# CAALFM_C202410WA (Endoplasmic reticulum transmembrane protein) in Candida albicans [A0A1D8PGL1]

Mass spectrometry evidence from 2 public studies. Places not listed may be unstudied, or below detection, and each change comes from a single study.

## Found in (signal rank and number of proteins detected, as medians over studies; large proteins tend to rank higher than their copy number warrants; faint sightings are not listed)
* cultured cells; rank 1000 of 4300 (1 study)

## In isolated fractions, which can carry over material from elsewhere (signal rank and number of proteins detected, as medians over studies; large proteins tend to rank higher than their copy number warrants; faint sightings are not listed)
* cultured cells, mitochondria; rank 580 of 2000 (1 study)

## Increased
* Candida albicans cells; gid5 deletion vs wild type: 1.6-fold (n=3)
* Candida albicans cells; gid4 deletion vs wild type, before copper stress: 1.5-fold (n=3)